== At3g60360 (Probable U3 small nucleolar RNA-associated protein 11), Arabidopsis thaliana [Q9M223] ==

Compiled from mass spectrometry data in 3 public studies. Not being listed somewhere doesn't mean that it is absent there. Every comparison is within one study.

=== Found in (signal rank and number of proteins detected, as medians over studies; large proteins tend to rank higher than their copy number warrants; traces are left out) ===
whole plant; no. 5400 of 10000 (1 study)

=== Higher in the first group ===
Arabidopsis thaliana suspension cell cultures; phosphate vs phosphite: 2.2x (n=4)

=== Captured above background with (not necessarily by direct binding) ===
anti-GFP pull-downs from nuclear extracts of induced inflorescences of Arabidopsis thaliana pSPL:SPL-GFP pAP1:AP1-GR ap1 cal plants at 9 days after induction vs nuclear extracts of induced inflorescences of Arabidopsis thaliana pSPL:SPL-GFP pAP1:AP1-GR ap1 cal plants at 9 days after induction; SPL-GFP anti-GFP pull-down vs input: 3.6x (n=4)